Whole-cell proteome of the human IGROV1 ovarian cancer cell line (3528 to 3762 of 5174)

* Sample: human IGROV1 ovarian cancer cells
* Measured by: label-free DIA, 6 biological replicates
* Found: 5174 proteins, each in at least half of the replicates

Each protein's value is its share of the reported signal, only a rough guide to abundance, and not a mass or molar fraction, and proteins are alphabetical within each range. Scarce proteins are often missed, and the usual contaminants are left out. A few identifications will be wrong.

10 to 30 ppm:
Acyl-CoA dehydrogenase family member 11 (ACAD11); Double-stranded RNA-specific editase 1 (ADARB1); 2-aminoethanethiol dioxygenase (ADO); AF4/FMR2 family member 4 (AFF4); A-kinase anchor protein 13 (AKAP13); Aldo-keto reductase family 1 member C2 (AKR1C2/AKR1C1); Alpha-1,3/1,6-mannosyltransferase ALG2 (ALG2); Ankyrin repeat and KH domain-containing protein 1 (ANKHD1); Serine/threonine-protein phosphatase 6 regulatory ankyrin repeat subunit C (ANKRD52); Arfaptin-2 (ARFIP2).
Rho GTPase-activating protein 29 (ARHGAP29); Rho guanine nucleotide exchange factor 12 (ARHGEF12); Rho guanine nucleotide exchange factor 7 (ARHGEF7); ADP-ribosylation factor-like protein 2-binding protein (ARL2BP); Arpin (ARPIN); Arginyl-tRNA--protein transferase 1 (ATE1); Autophagy protein 5 (ATG5); Plasma membrane calcium-transporting ATPase 4 (ATP2B4); Calcium-transporting ATPase type 2C member 1 (ATP2C1); V-type proton ATPase subunit D (ATP6V1D).
Lipid droplet-regulating VLDL assembly factor AUP1 (AUP1); BRISC and BRCA1-A complex member 1 (BABAM1); BAG family molecular chaperone regulator 3 (BAG3); Protein bicaudal D homolog 2 (BICD2); Biogenesis of lysosome-related organelles complex 1 subunit 1 (BLOC1S1); Serine hydrolase BPHL (BPHL); Lys-63-specific deubiquitinase BRCC36 (BRCC3); Glycoprotein-N-acetylgalactosamine 3-beta-galactosyltransferase 1 (C1GALT1); Calcitonin gene-related peptide type 1 receptor (CALCRL); Chromobox protein homolog 5 (CBX5).
Mitochondrial potassium channel (CCDC51); CD276 antigen (CD276); CD81 antigen (CD81); CDK5 regulatory subunit-associated protein 3 (CDK5RAP3); Centrosomal protein of 170 kDa protein B (CEP170B); Glutathione-specific gamma-glutamylcyclotransferase 2 (CHAC2); Chromodomain-helicase-DNA-binding protein 8 (CHD8); CDGSH iron-sulfur domain-containing protein 1 (CISD1); Bis(monoacylglycero)phosphate synthase CLN5 (CLN5); Putative lipid scramblase CLPTM1 (CLPTM1).
CCHC-type zinc finger nucleic acid binding protein (CNBP); Metal transporter CNNM4 (CNNM4); CCR4-NOT transcription complex subunit 3 (CNOT3); CCR4-NOT transcription complex subunit 9 (CNOT9); Conserved oligomeric Golgi complex subunit 7 (COG7); Collagen alpha-1(XXVI) chain (COL26A1); Atypical kinase COQ8B, mitochondrial (COQ8B); Cytochrome c oxidase subunit 6B1 (COX6B1); Cytokine receptor-like factor 3 (CRLF3); Cullin-4B (CUL4B).
Spliceosome-associated protein CWC27 homolog (CWC27); DDB1- and CUL4-associated factor 1 (DCAF1); DDB1- and CUL4-associated factor 16 (DCAF16); DDB1- and CUL4-associated factor 8 (DCAF8); Dephospho-CoA kinase domain-containing protein (DCAKD); ATP-dependent RNA helicase DDX51 (DDX51); Peroxisomal 2,4-dienoyl-CoA reductase [(3E)-enoyl-CoA-producing] (DECR2); Dehydrogenase/reductase SDR family member 7 (DHRS7); Dehydrogenase/reductase SDR family member 7B (DHRS7B); Endoribonuclease Dicer (DICER1).
DIS3-like exonuclease 2 (DIS3L2); Homeobox protein DLX-6 (DLX6); DnaJ homolog subfamily B member 6 (DNAJB6); Mitochondrial import inner membrane translocase subunit TIM14 (DNAJC19); Diphthine methyl ester synthase (DPH5); Protein EFR3 homolog A (EFR3A); Very long chain fatty acid elongase 7 (ELOVL7); Epithelial cell adhesion molecule (EPCAM); EPM2A-interacting protein 1 (EPM2AIP1); Epsin-1 (EPN1).
Epidermal growth factor receptor substrate 15 (EPS15); Receptor tyrosine-protein kinase erbB-2 (ERBB2); Exonuclease 3'-5' domain-containing protein 2 (EXD2); Exocyst complex component 2 (EXOC2); Exocyst complex component 5 (EXOC5); Exosome complex component RRP46 (EXOSC5); Protein FAM114A2 (FAM114A2); Fatty acyl-CoA reductase 1 (FAR1); F-box only protein 22 (FBXO22); rRNA-processing protein FCF1 homolog (FCF1).
Four and a half LIM domains protein 2 (FHL2); Four and a half LIM domains protein 3 (FHL3); Formin-binding protein 1 (FNBP1); Fibronectin type III and SPRY domain-containing protein 1 (FSD1); FYVE and coiled-coil domain-containing protein 1 (FYCO1); Glutamine amidotransferase-like class 1 domain-containing protein 3, mitochondrial (GATD3); GRIP and coiled-coil domain-containing protein 1 (GCC1); Gamma-glutamylaminecyclotransferase (GGACT); Guanine nucleotide-binding protein subunit beta-4 (GNB4); Glutathione S-transferase Mu 4 (GSTM4).
2-hydroxyacyl-CoA lyase 1 (HACL1); Porphobilinogen deaminase (HMBS); Heparan sulfate 2-O-sulfotransferase 1 (HS2ST1); Basement membrane-specific heparan sulfate proteoglycan core protein (HSPG2); Protein HTATIP2 (HTATIP2); Serine protease HTRA2, mitochondrial (HTRA2); 2-hydroxyacyl-CoA lyase 2 (ILVBL); Integrator complex subunit 10 (INTS10); Iron-sulfur cluster assembly 1 homolog, mitochondrial (ISCA1); Integrin beta-5 (ITGB5).
Protein ITPRID2 (ITPRID2); Lysine-specific demethylase 2B (KDM2B); Kinesin-like protein KIF20A (KIF20A); La-related protein 4 (LARP4); La-related protein 7 (LARP7); Protein LRATD2 (LRATD2); E3 ubiquitin-protein ligase LRSAM1 (LRSAM1); Leucine zipper transcription factor-like protein 1 (LZTFL1); Mitotic spindle assembly checkpoint protein MAD1 (MAD1L1); Dual specificity mitogen-activated protein kinase kinase 3 (MAP2K3).
Mitogen-activated protein kinase kinase kinase kinase 3 (MAP4K3); MAP3K12-binding inhibitory protein 1 (MBIP); Midkine (MDK); Magnesium-dependent phosphatase 1 (MDP1); eEF1A lysine and N-terminal methyltransferase (METTL13); N(6)-adenosine-methyltransferase catalytic subunit METTL3 (METTL3); Microfibrillar-associated protein 1 (MFAP1); MICAL-like protein 1 (MICALL1); Corrinoid adenosyltransferase MMAB (MMAB); Adenylyltransferase and sulfurtransferase MOCS3 (MOCS3).
Double-strand break repair protein MRE11 (MRE11); Ribosome-recycling factor, mitochondrial (MRRF); NADH-ubiquinone oxidoreductase chain 5 (MT-ND5); Translation initiation factor IF-2, mitochondrial (MTIF2); N-alpha-acetyltransferase 10 (NAA10); N-alpha-acetyltransferase 16, NatA auxiliary subunit (NAA16/NAA15); N-alpha-acetyltransferase 30 (NAA30); Nuclear cap-binding protein subunit 3 (NCBP3); Nectin-2 (NECTIN2); E3 ubiquitin-protein ligase NEDD4-like (NEDD4L).
Nuclear factor NF-kappa-B p105 subunit (NFKB1); NK-tumor recognition protein (NKTR); 7-methylguanosine phosphate-specific 5'-nucleotidase (NT5C3B); NEDD8 ultimate buster 1 (NUB1); Acyl-coenzyme A diphosphatase NUDT19 (NUDT19); Diphosphoinositol polyphosphate phosphohydrolase 2 (NUDT4); Nucleoporin p58/p45 (NUP58); Nucleolar and spindle-associated protein 1 (NUSAP1); Occludin (OCLN); 3-oxoacyl-[acyl-carrier-protein] synthase, mitochondrial (OXSM).
Phosphofurin acidic cluster sorting protein 1 (PACS1); Serine/threonine-protein kinase PAK 1 (PAK1); Poly(ADP-ribose) glycohydrolase (PARG); 6-phosphofructo-2-kinase/fructose-2,6-bisphosphatase 2 (PFKFB2); CDP-diacylglycerol--glycerol-3-phosphate 3-phosphatidyltransferase, mitochondrial (PGS1); PH-interacting protein (PHIP); Plakophilin-3 (PKP3); Serine/threonine-protein kinase PLK1 (PLK1); Suppressor of SWI4 1 homolog (PPAN); Periphilin-1 (PPHLN1).
Inositol hexakisphosphate and diphosphoinositol-pentakisphosphate kinase 2 (PPIP5K2); Protein phosphatase 1A (PPM1A); Protein phosphatase 1F (PPM1F); Serine/threonine-protein phosphatase 1 regulatory subunit 10 (PPP1R10); Nuclear inhibitor of protein phosphatase 1 (PPP1R8); Serine/threonine-protein phosphatase 2A 65 kDa regulatory subunit A beta isoform (PPP2R1B); Serine/threonine-protein phosphatase 2A 56 kDa regulatory subunit epsilon isoform (PPP2R5E); Protein regulator of cytokinesis 1 (PRC1); Protein kinase C delta type (PRKCD); Phosphatidylserine synthase 1 (PTDSS1).
Transcriptional regulator protein Pur-beta (PURB); Sulfhydryl oxidase 2 (QSOX2); Ras-related protein Rab-22A (RAB22A); Ras-related protein Rab-35 (RAB35); Geranylgeranyl transferase type-2 subunit beta (RABGGTB); Ran-binding protein 6 (RANBP6); Rap guanine nucleotide exchange factor 6 (RAPGEF6); Probable arginine--tRNA ligase, mitochondrial (RARS2); RNA-binding protein 33 (RBM33); Receptor expression-enhancing protein 6 (REEP6).
Mitochondrial Rho GTPase 1 (RHOT1); E3 ubiquitin-protein ligase RNF181 (RNF181); Pseudouridylate synthase RPUSD2 (RPUSD2); Protein S100-A2 (S100A2); Protein SDA1 homolog (SDAD1); Selenoprotein F (SELENOF); Histone-lysine N-methyltransferase SETD1A (SETD1A); Sideroflexin-4 (SFXN4); Small glutamine-rich tetratricopeptide repeat-containing protein beta (SGTB); NAD-dependent protein deacetylase sirtuin-1 (SIRT1).
Sodium-coupled neutral amino acid symporter 2 (SLC38A2); Small acidic protein (SMAP); SWI/SNF-related matrix-associated actin-dependent regulator of chromatin subfamily A containing DEAD/H box 1 (SMARCAD1); SWI/SNF complex subunit SMARCC1 (SMARCC1); Structural maintenance of chromosomes protein 6 (SMC6); Sortilin (SORT1); Sulfide:quinone oxidoreductase, mitochondrial (SQOR); Steroid receptor RNA activator 1 (SRA1); S1 RNA-binding domain-containing protein 1 (SRBD1); Serine/arginine-rich splicing factor 4 (SRSF4).
Syntaxin-5 (STX5); Syntaxin-6 (STX6); Sulfotransferase 1A3 (SULT1A3/SULT1A4); Switch-associated protein 70 (SWAP70); RISC-loading complex subunit TARBP2 (TARBP2); TBC1 domain family member 17 (TBC1D17); Alpha-globin transcription factor CP2 (TFCP2); THO complex subunit 5 (THOC5); Mitochondrial import inner membrane translocase subunit Tim17-B (TIMM17B); Protein O-mannosyl-transferase TMTC3 (TMTC3).
Torsin-1A (TOR1A); TOX high mobility group box family member 4 (TOX4); Targeting protein for Xklp2 (TPX2); Trafficking protein particle complex subunit 5 (TRAPPC5); Trafficking protein particle complex subunit 6B (TRAPPC6B); tRNA (adenine(58)-N(1))-methyltransferase non-catalytic subunit TRM6 (TRMT6); CCA tRNA nucleotidyltransferase 1, mitochondrial (TRNT1); tRNA-splicing endonuclease subunit Sen34 (TSEN34); Thiosulfate:glutathione sulfurtransferase (TSTD1); Tetratricopeptide repeat protein 38 (TTC38).
TELO2-interacting protein 2 (TTI2); Thioredoxin domain-containing protein 9 (TXNDC9); Ubiquitin-conjugating enzyme E2 C (UBE2C); Nucleolar pre-ribosomal-associated protein 1 (URB1); Ubiquitin carboxyl-terminal hydrolase 46 (USP46); Protein VAC14 homolog (VAC14); Protein virilizer homolog (VIRMA); Vacuolar protein sorting-associated protein 11 homolog (VPS11); Intermembrane lipid transfer protein VPS13A (VPS13A); Vacuolar protein sorting-associated protein 28 homolog (VPS28).
Vacuolar protein sorting-associated protein 33A (VPS33A); Serine/threonine-protein kinase VRK2 (VRK2); WASH complex subunit 5 (WASHC5); WD repeat domain phosphoinositide-interacting protein 4 (WDR45); WD repeat-containing protein 46 (WDR46); Protein Wiz (WIZ); Serine/threonine-protein kinase WNK1 (WNK1); Telomerase Cajal body protein 1 (WRAP53); Pre-mRNA-splicing regulator WTAP (WTAP); Splicing factor YJU2 (YJU2).
Zinc finger CCCH domain-containing protein 7B (ZC3H7B); Zinc finger FYVE domain-containing protein 16 (ZFYVE16); Zinc finger MYM-type protein 3 (ZMYM3); Zinc finger protein 280C (ZNF280C); Protein zwilch homolog (ZWILCH).